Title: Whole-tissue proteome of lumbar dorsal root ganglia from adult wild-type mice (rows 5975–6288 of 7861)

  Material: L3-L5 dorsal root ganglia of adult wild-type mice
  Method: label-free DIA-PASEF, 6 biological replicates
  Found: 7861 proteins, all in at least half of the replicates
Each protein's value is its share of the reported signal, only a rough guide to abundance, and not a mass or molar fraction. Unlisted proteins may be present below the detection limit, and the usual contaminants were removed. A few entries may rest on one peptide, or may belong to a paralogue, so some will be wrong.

rank,gene,description,amount (ppm),detected_in
5975,Smad1,Mothers against decapentaplegic homolog 1,12,6/6
5976,Snx32,Sorting nexin-32,12,6/6
5977,Gas6,Growth arrest-specific protein 6,12,6/6
5978,Slirp,"SRA stem-loop-interacting RNA-binding protein, mitochondrial",12,6/6
5979,Adck5,Uncharacterized aarF domain-containing protein kinase 5,12,6/6
5980,Smpdl3b,Acid sphingomyelinase-like phosphodiesterase 3b,12,6/6
5981,Dpagt1,UDP-N-acetylglucosamine--dolichyl-phosphate N-acetylglucosaminephosphotransferase,12,4/6
5982,Tubgcp3,Gamma-tubulin complex component 3,12,6/6
5983,Eif2s3y,"Eukaryotic translation initiation factor 2 subunit 3, Y-linked",12,4/6
5984,Nifk,MKI67 FHA domain-interacting nucleolar phosphoprotein,12,6/6
5985,Phf2,Lysine-specific demethylase PHF2,12,6/6
5986,Stard3,StAR-related lipid transfer protein 3,12,6/6
5987,Vav2,Guanine nucleotide exchange factor VAV2,12,6/6
5988,R3hcc1,R3H and coiled-coil domain-containing protein 1,12,6/6
5989,Copz2,Coatomer subunit zeta-2,12,6/6
5990,Ppp2r2b,Serine/threonine-protein phosphatase 2A 55 kDa regulatory subunit B beta isoform,12,6/6
5991,Ctdspl,CTD small phosphatase-like protein,12,6/6
5992,C1qa,Complement C1q subcomponent subunit A,12,6/6
5993,Samd4b,Protein Smaug homolog 2,12,6/6
5994,Tnrc6b,Trinucleotide repeat-containing gene 6B protein,12,6/6
5995,Ube2a,Ubiquitin-conjugating enzyme E2 A,12,6/6
5996,Rims1,Regulating synaptic membrane exocytosis protein 1,12,6/6
5997,Dlg5,Disks large homolog 5,12,6/6
5998,Tor1a,Torsin-1A,12,6/6
5999,Men1,Menin,12,6/6
6000,Atp2a3,Sarcoplasmic/endoplasmic reticulum calcium ATPase 3,12,6/6
6001,Gas2,Growth arrest-specific protein 2,12,6/6
6002,Tlk2,Serine/threonine-protein kinase tousled-like 2,12,6/6
6003,Dph2,2-(3-amino-3-carboxypropyl)histidine synthase subunit 2,12,6/6
6004,Dmxl1,DmX-like protein 1,12,6/6
6005,Bnip3l,BCL2/adenovirus E1B 19 kDa protein-interacting protein 3-like,12,6/6
6006,Ubp1,Upstream-binding protein 1,12,6/6
6007,Pik3r2,Phosphatidylinositol 3-kinase regulatory subunit beta,12,6/6
6008,Neu1,Sialidase-1,12,6/6
6009,Jarid2,Protein Jumonji,12,5/6
6010,Rbfox2,RNA binding protein fox-1 homolog 2,12,6/6
6011,Bod1l,Biorientation of chromosomes in cell division protein 1-like 1,12,6/6
6012,Terf2,Telomeric repeat-binding factor 2,12,6/6
6013,Gtf2a1,Transcription initiation factor IIA subunit 1,12,6/6
6014,Ogfod1,Prolyl 3-hydroxylase OGFOD1,12,6/6
6015,Telo2,Telomere length regulation protein TEL2 homolog,12,6/6
6016,Lrrk2,Leucine-rich repeat serine/threonine-protein kinase 2,12,6/6
6017,Cyhr1,,12,6/6
6018,Rab29,Ras-related protein Rab-7L1,12,6/6
6019,Xrcc4,DNA repair protein XRCC4,12,6/6
6020,Kcnt1,Potassium channel subfamily T member 1,12,6/6
6021,Nbr1,Next to BRCA1 gene 1 protein,12,6/6
6022,Camkv,CaM kinase-like vesicle-associated protein,12,6/6
6023,Napsa,Napsin-A,12,6/6
6024,Mapk8ip2,C-Jun-amino-terminal kinase-interacting protein 2,12,6/6
6025,Dcaf6,DDB1- and CUL4-associated factor 6,12,6/6
6026,Alox12,Polyunsaturated fatty acid lipoxygenase ALOX12,12,6/6
6027,Nacc1,Nucleus accumbens-associated protein 1,12,6/6
6028,Mettl3,N(6)-adenosine-methyltransferase catalytic subunit METTL3,12,6/6
6029,Ube2q2,Ubiquitin-conjugating enzyme E2 Q2,12,6/6
6030,Cyld,Ubiquitin carboxyl-terminal hydrolase CYLD,12,6/6
6031,Ttbk1,Tau-tubulin kinase 1,12,6/6
6032,Grwd1,Glutamate-rich WD repeat-containing protein 1,12,6/6
6033,Aven,Cell death regulator Aven,12,6/6
6034,Atf7ip,Activating transcription factor 7-interacting protein 1,12,6/6
6035,Neo1,Neogenin,12,6/6
6036,L3hypdh,Trans-L-3-hydroxyproline dehydratase,12,6/6
6037,Kctd5,BTB/POZ domain-containing protein KCTD5,12,6/6
6038,Paxbp1,PAX3- and PAX7-binding protein 1,12,6/6
6039,Epb41l5,Band 4.1-like protein 5,12,6/6
6040,Rnaset2a/Rnaset2b,Ribonuclease T2-A,12,5/6
6041,Nanp,N-acylneuraminate-9-phosphatase,12,6/6
6042,Ring1,E3 ubiquitin-protein ligase RING1,12,6/6
6043,Atp12a,Potassium-transporting ATPase alpha chain 2,12,6/6
6044,Ears2,"Nondiscriminating glutamyl-tRNA synthetase EARS2, mitochondrial",12,6/6
6045,Znrd2,Protein ZNRD2,12,6/6
6046,Adam8,Disintegrin and metalloproteinase domain-containing protein 8,12,5/6
6047,Chac2,Putative glutathione-specific gamma-glutamylcyclotransferase 2,12,6/6
6048,Plekhg5,Pleckstrin homology domain-containing family G member 5,12,6/6
6049,Unc93b1,Protein unc-93 homolog B1,12,6/6
6050,Dtymk,Thymidylate kinase,12,6/6
6051,Fbxw8,F-box/WD repeat-containing protein 8,12,6/6
6052,Nipbl,Nipped-B-like protein,12,6/6
6053,Spata5,,12,6/6
6054,Tom1l1,TOM1-like protein 1,12,6/6
6055,Rbp4,Retinol-binding protein 4,12,6/6
6056,Gdpd2,Glycerophosphoinositol inositolphosphodiesterase GDPD2,12,5/6
6057,Tmem129,E3 ubiquitin-protein ligase TM129,12,6/6
6058,Lrba,Lipopolysaccharide-responsive and beige-like anchor protein,12,6/6
6059,Tenm3,Teneurin-3,12,6/6
6060,Slc39a6,Zinc transporter ZIP6,12,6/6
6061,Urgcp,Up-regulator of cell proliferation,12,6/6
6062,Ldb3,LIM domain-binding protein 3,12,6/6
6063,Rab3d,Ras-related protein Rab-3D,12,6/6
6064,Zmat2,Zinc finger matrin-type protein 2,12,6/6
6065,Cwc22,Pre-mRNA-splicing factor CWC22 homolog,12,6/6
6066,Ikbkb,Inhibitor of nuclear factor kappa-B kinase subunit beta,12,6/6
6067,Inppl1,"Phosphatidylinositol 3,4,5-trisphosphate 5-phosphatase 2",12,6/6
6068,Pigb,"GPI alpha-1,2-mannosyltransferase 3",12,6/6
6069,Stx11,Syntaxin-11,12,6/6
6070,Rnf114,E3 ubiquitin-protein ligase RNF114,12,6/6
6071,Kctd2,BTB/POZ domain-containing protein KCTD2,12,6/6
6072,Arhgef2,Rho guanine nucleotide exchange factor 2,12,6/6
6073,Elapor1,Endosome/lysosome-associated apoptosis and autophagy regulator 1,12,5/6
6074,Tmem231,Transmembrane protein 231,12,6/6
6075,C4bpa,C4b-binding protein,12,6/6
6076,Minpp1,Multiple inositol polyphosphate phosphatase 1,12,6/6
6077,Map3k2,Mitogen-activated protein kinase kinase kinase 2,12,5/6
6078,Hdac11,Histone deacetylase 11,12,6/6
6079,Med1,Mediator of RNA polymerase II transcription subunit 1,12,6/6
6080,Th,Tyrosine 3-monooxygenase,12,6/6
6081,Ccnh,Cyclin-H,12,6/6
6082,Ndst1,Bifunctional heparan sulfate N-deacetylase/N-sulfotransferase 1,12,6/6
6083,Gatad1,GATA zinc finger domain-containing protein 1,12,4/6
6084,Znf628,Zinc finger protein 628,12,3/6
6085,Plin1,Perilipin-1,12,6/6
6086,Ctc1,CST complex subunit CTC1,12,6/6
6087,Nsg1,Neuronal vesicle trafficking-associated protein 1,12,6/6
6088,Fcgr2,Low affinity immunoglobulin gamma Fc region receptor II,12,6/6
6089,Tpk1,Thiamine pyrophosphokinase 1,12,6/6
6090,Ctcf,Transcriptional repressor CTCF,12,6/6
6091,Tmem222,Transmembrane protein 222,12,6/6
6092,Leprot,Leptin receptor gene-related protein,12,6/6
6093,Trmt10a,tRNA methyltransferase 10 homolog A,12,6/6
6094,Egf,Pro-epidermal growth factor,12,6/6
6095,Ddx52,Probable ATP-dependent RNA helicase DDX52,12,6/6
6096,Aldh1l2,Mitochondrial 10-formyltetrahydrofolate dehydrogenase,12,6/6
6097,Siglec1,Sialoadhesin,12,6/6
6098,Qtrt2,Queuine tRNA-ribosyltransferase accessory subunit 2,12,6/6
6099,Mfge8,Lactadherin,12,6/6
6100,Ppil4,Peptidyl-prolyl cis-trans isomerase-like 4,12,6/6
6101,Trip6,Thyroid receptor-interacting protein 6,12,6/6
6102,Cenpa,Histone H3-like centromeric protein A,12,6/6
6103,Nsun6,tRNA (cytosine(72)-C(5))-methyltransferase NSUN6,12,6/6
6104,Calhm5,Calcium homeostasis modulator protein 5,12,4/6
6105,Mapk8,Mitogen-activated protein kinase 8,12,6/6
6106,Cyp46a1,Cholesterol 24-hydroxylase,12,6/6
6107,Rev3l,DNA polymerase zeta catalytic subunit,12,3/6
6108,Adgrg6,Adhesion G-protein coupled receptor G6,12,6/6
6109,Rpl7l1,Large ribosomal subunit protein uL30-like 1,12,6/6
6110,Pomgnt1,"Protein O-linked-mannose beta-1,2-N-acetylglucosaminyltransferase 1",12,6/6
6111,Mad2l1bp,MAD2L1-binding protein,12,6/6
6112,Mepce,7SK snRNA methylphosphate capping enzyme,12,6/6
6113,Slc43a1,Large neutral amino acids transporter small subunit 3,12,6/6
6114,Churc1,Protein Churchill,12,6/6
6115,C1galt1,Glycoprotein-N-acetylgalactosamine 3-beta-galactosyltransferase 1,12,6/6
6116,Fam219a,Protein FAM219A,12,6/6
6117,Qpctl,Glutaminyl-peptide cyclotransferase-like protein,12,6/6
6118,Xpo4,Exportin-4,12,6/6
6119,Eloa,Elongin-A,12,6/6
6120,Kcns1,Delayed-rectifier potassium channel regulatory subunit KCNS1,12,6/6
6121,Nrip3,Nuclear receptor-interacting protein 3,12,6/6
6122,Csnk1e,Casein kinase I isoform epsilon,12,6/6
6123,Foxo3,Forkhead box protein O3,12,6/6
6124,Gnl3l,Guanine nucleotide-binding protein-like 3-like protein,12,6/6
6125,Slc6a6,Sodium- and chloride-dependent taurine transporter,11,6/6
6126,Pdcd11,Protein RRP5 homolog,11,6/6
6127,Prmt7,Protein arginine N-methyltransferase 7,11,6/6
6128,Fastkd2,"FAST kinase domain-containing protein 2, mitochondrial",11,6/6
6129,Mtus1,Microtubule-associated tumor suppressor 1 homolog,11,6/6
6130,Fbxo38,F-box only protein 38,11,6/6
6131,Art4,Ecto-ADP-ribosyltransferase 4,11,6/6
6132,Dennd1a,DENN domain-containing protein 1A,11,6/6
6133,Tcn2,Transcobalamin-2,11,6/6
6134,Shtn1,Shootin-1,11,6/6
6135,Gria4,Glutamate receptor 4,11,6/6
6136,Scaf8,SR-related and CTD-associated factor 8,11,6/6
6137,Tusc2,Tumor suppressor candidate 2,11,6/6
6138,Ceacam1,Cell adhesion molecule CEACAM1,11,6/6
6139,Cdc123,Translation initiation factor eIF2 assembly protein,11,6/6
6140,B4galnt1,"Beta-1,4 N-acetylgalactosaminyltransferase 1",11,6/6
6141,Stk32c,Serine/threonine-protein kinase 32C,11,6/6
6142,Dnajc1,DnaJ homolog subfamily C member 1,11,6/6
6143,Smim20,Small integral membrane protein 20,11,5/6
6144,Parp9,Protein mono-ADP-ribosyltransferase PARP9,11,6/6
6145,Phip,PH-interacting protein,11,6/6
6146,Ercc1,DNA excision repair protein ERCC-1,11,5/6
6147,Lims2,LIM and senescent cell antigen-like-containing domain protein 2,11,5/6
6148,Syt7,Synaptotagmin-7,11,6/6
6149,Atr,Serine/threonine-protein kinase ATR,11,6/6
6150,Gldn,Gliomedin,11,6/6
6151,Rbms2,"RNA-binding motif, single-stranded-interacting protein 2",11,6/6
6152,Omg,Oligodendrocyte-myelin glycoprotein,11,6/6
6153,Ptprn2,Receptor-type tyrosine-protein phosphatase N2,11,6/6
6154,Gab2,GRB2-associated-binding protein 2,11,6/6
6155,Col6a6,Collagen alpha-6(VI) chain,11,6/6
6156,Lamp5,Lysosome-associated membrane glycoprotein 5,11,5/6
6157,Cuedc1,CUE domain-containing protein 1,11,6/6
6158,Tspan2,Tetraspanin-2,11,6/6
6159,Shc4,SHC-transforming protein 4,11,6/6
6160,Spaca7,Sperm acrosome-associated protein 7,11,3/6
6161,Cdk6,Cyclin-dependent kinase 6,11,6/6
6162,Paat,ATPase PAAT,11,6/6
6163,Brix1,Ribosome biogenesis protein BRX1 homolog,11,6/6
6164,Abcc4,ATP-binding cassette sub-family C member 4,11,6/6
6165,Abcg1,ATP-binding cassette sub-family G member 1,11,6/6
6166,Nptxr,Neuronal pentraxin receptor,11,6/6
6167,Stac2,SH3 and cysteine-rich domain-containing protein 2,11,6/6
6168,Nkain2,Sodium/potassium-transporting ATPase subunit beta-1-interacting protein 2,11,6/6
6169,Vit,Vitrin,11,6/6
6170,Cldnd1,Claudin domain-containing protein 1,11,6/6
6171,Arl4c,ADP-ribosylation factor-like protein 4C,11,6/6
6172,Adam15,Disintegrin and metalloproteinase domain-containing protein 15,11,6/6
6173,Lsg1,Large subunit GTPase 1 homolog,11,6/6
6174,Cybb,NADPH oxidase 2,11,6/6
6175,Ripor1,Rho family-interacting cell polarization regulator 1,11,6/6
6176,Slc35b4,Nucleotide sugar transporter SLC35B4,11,5/6
6177,Glcci1,Glucocorticoid-induced transcript 1 protein,11,6/6
6178,Isg20l2,Interferon-stimulated 20 kDa exonuclease-like 2,11,6/6
6179,Nop9,Nucleolar protein 9,11,6/6
6180,Timm10b,Mitochondrial import inner membrane translocase subunit Tim10 B,11,6/6
6181,Atcay,Caytaxin,11,6/6
6182,Hacl1,2-hydroxyacyl-CoA lyase 1,11,6/6
6183,Specc1,Cytospin-B,11,6/6
6184,Mt3,Metallothionein-3,11,6/6
6185,Cacul1,CDK2-associated and cullin domain-containing protein 1,11,6/6
6186,Angel2,Protein angel homolog 2,11,6/6
6187,Ccdc136,Coiled-coil domain-containing protein 136,11,6/6
6188,Ralgps2,Ras-specific guanine nucleotide-releasing factor RalGPS2,11,6/6
6189,Dnajb5,DnaJ homolog subfamily B member 5,11,6/6
6190,Mustn1,Musculoskeletal embryonic nuclear protein 1,11,6/6
6191,Nkiras2,NF-kappa-B inhibitor-interacting Ras-like protein 2,11,6/6
6192,Yipf6,Protein YIPF6,11,6/6
6193,Alg14,UDP-N-acetylglucosamine transferase subunit ALG14,11,5/6
6194,Crp,C-reactive protein,11,5/6
6195,Nbea,Neurobeachin,11,6/6
6196,Hfe,Hereditary hemochromatosis protein homolog,11,6/6
6197,Sphkap,A-kinase anchor protein SPHKAP,11,6/6
6198,Rab27b,Ras-related protein Rab-27B,11,6/6
6199,Tmem260,Protein O-mannosyl-transferase TMEM260,11,6/6
6200,Procr,Endothelial protein C receptor,11,4/6
6201,Slc38a7,Sodium-coupled neutral amino acid transporter 7,11,6/6
6202,Ppp1r1b,Protein phosphatase 1 regulatory subunit 1B,11,6/6
6203,Mitd1,MIT domain-containing protein 1,11,6/6
6204,Ptk2b,Protein-tyrosine kinase 2-beta,11,6/6
6205,Fbp2,"Fructose-1,6-bisphosphatase isozyme 2",11,6/6
6206,Tgs1,Trimethylguanosine synthase,11,6/6
6207,Fem1b,Protein fem-1 homolog B,11,6/6
6208,Nrf1,Nuclear respiratory factor 1,11,6/6
6209,Guf1,"Translation factor Guf1, mitochondrial",11,6/6
6210,Pafah2,"Platelet-activating factor acetylhydrolase 2, cytoplasmic",11,6/6
6211,Txndc11,Thioredoxin domain-containing protein 11,11,5/6
6212,Snrk,SNF-related serine/threonine-protein kinase,11,6/6
6213,Clvs2,Clavesin-2,11,6/6
6214,Cdk17,Cyclin-dependent kinase 17,11,6/6
6215,Mrm1,"rRNA methyltransferase 1, mitochondrial",11,5/6
6216,Osbpl5,Oxysterol-binding protein-related protein 5,11,6/6
6217,Eif2d,Eukaryotic translation initiation factor 2D,11,6/6
6218,Zrsr1,,11,6/6
6219,Dpy19l1,Protein C-mannosyl-transferase DPY19L1,11,6/6
6220,Rc3h2,Roquin-2,11,6/6
6221,Gpr108,Protein GPR108,11,6/6
6222,Slc25a44,Solute carrier family 25 member 44,11,6/6
6223,Gas2l3,GAS2-like protein 3,11,6/6
6224,Tmem123,Porimin,11,5/6
6225,Sipa1,Signal-induced proliferation-associated protein 1,11,6/6
6226,B9d1,B9 domain-containing protein 1,11,6/6
6227,Arl6ip4,ADP-ribosylation factor-like protein 6-interacting protein 4,11,6/6
6228,Rcor1,REST corepressor 1,11,6/6
6229,Ankrd13c,Ankyrin repeat domain-containing protein 13C,11,5/6
6230,Klhl26,Kelch-like protein 26,11,6/6
6231,Lox,Protein-lysine 6-oxidase,11,5/6
6232,Tgtp1/Tgtp2,T-cell-specific guanine nucleotide triphosphate-binding protein 1,11,5/6
6233,Plekha2,Pleckstrin homology domain-containing family A member 2,11,6/6
6234,Plxna4,Plexin-A4,11,6/6
6235,Wdr35,WD repeat-containing protein 35,11,6/6
6236,Kcnb2,Potassium voltage-gated channel subfamily B member 2,11,6/6
6237,Rfc2,Replication factor C subunit 2,11,6/6
6238,Arrdc1,Arrestin domain-containing protein 1,11,6/6
6239,Trim24,Transcription intermediary factor 1-alpha,11,6/6
6240,Rbm27,RNA-binding protein 27,11,6/6
6241,Pwwp3a,PWWP domain-containing DNA repair factor 3A,11,6/6
6242,Sh3bp4,SH3 domain-binding protein 4,11,6/6
6243,Ddx41,Probable ATP-dependent RNA helicase DDX41,11,6/6
6244,Ppp1r10,Serine/threonine-protein phosphatase 1 regulatory subunit 10,11,6/6
6245,S1pr3,Sphingosine 1-phosphate receptor 3,11,4/6
6246,Wtap,Pre-mRNA-splicing regulator WTAP,11,6/6
6247,Lmln,Leishmanolysin-like peptidase,11,5/6
6248,Casd1,N-acetylneuraminate (7)9-O-acetyltransferase,11,6/6
6249,Ptprm,Receptor-type tyrosine-protein phosphatase mu,11,6/6
6250,Lrrc49,Leucine-rich repeat-containing protein 49,11,6/6
6251,Wdr20,WD repeat-containing protein 20,11,6/6
6252,Stab1,Stabilin-1,11,6/6
6253,Ccdc86,Coiled-coil domain-containing protein 86,11,6/6
6254,Dnaaf10,Dynein axonemal assembly factor 10,11,6/6
6255,Fam50a,Protein FAM50A,11,5/6
6256,Pawr,PRKC apoptosis WT1 regulator protein,11,6/6
6257,Pcif1,mRNA (2'-O-methyladenosine-N(6)-)-methyltransferase,11,6/6
6258,Meaf6,Chromatin modification-related protein MEAF6,11,5/6
6259,Nacc2,Nucleus accumbens-associated protein 2,11,6/6
6260,Psmd10,26S proteasome non-ATPase regulatory subunit 10,11,6/6
6261,Arhgap20,Rho GTPase-activating protein 20,11,5/6
6262,Rfc3,Replication factor C subunit 3,11,6/6
6263,Slitrk2,SLIT and NTRK-like protein 2,11,6/6
6264,C1sa,,11,6/6
6265,Ptpn2,Tyrosine-protein phosphatase non-receptor type 2,11,6/6
6266,Erc2,ERC protein 2,11,6/6
6267,Ankrd44,Serine/threonine-protein phosphatase 6 regulatory ankyrin repeat subunit B,11,6/6
6268,Nmd3,60S ribosomal export protein NMD3,11,6/6
6269,A4galt,Lactosylceramide 4-alpha-galactosyltransferase,11,6/6
6270,Shroom3,Protein Shroom3,11,6/6
6271,Rab27a,Ras-related protein Rab-27A,11,6/6
6272,Fbxw11,F-box/WD repeat-containing protein 11,11,6/6
6273,Ntpcr,Cancer-related nucleoside-triphosphatase homolog,11,6/6
6274,Scn4b,Sodium channel regulatory subunit beta-4,11,6/6
6275,Lrp11,Low-density lipoprotein receptor-related protein 11,11,6/6
6276,Bst2,Bone marrow stromal antigen 2,11,6/6
6277,Alg3,"Dol-P-Man:Man(5)GlcNAc(2)-PP-Dol alpha-1,3-mannosyltransferase",11,6/6
6278,Pcdhb14/Pcdhb6,Protocadherin beta-14,11,6/6
6279,Olfm1,Noelin,11,6/6
6280,Nmnat1,Nicotinamide/nicotinic acid mononucleotide adenylyltransferase 1,11,6/6
6281,Taf12,Transcription initiation factor TFIID subunit 12,11,6/6
6282,Rasgrf2,Ras-specific guanine nucleotide-releasing factor 2,11,6/6
6283,Rgl1,Ral guanine nucleotide dissociation stimulator-like 1,11,6/6
6284,Upf2,Regulator of nonsense transcripts 2,11,6/6
6285,Pisd,"Phosphatidylserine decarboxylase proenzyme, mitochondrial",11,6/6
6286,Ero1b,ERO1-like protein beta,11,6/6
6287,Zfyve1,Zinc finger FYVE domain-containing protein 1,11,6/6
6288,Ak4,"Adenylate kinase 4, mitochondrial",11,6/6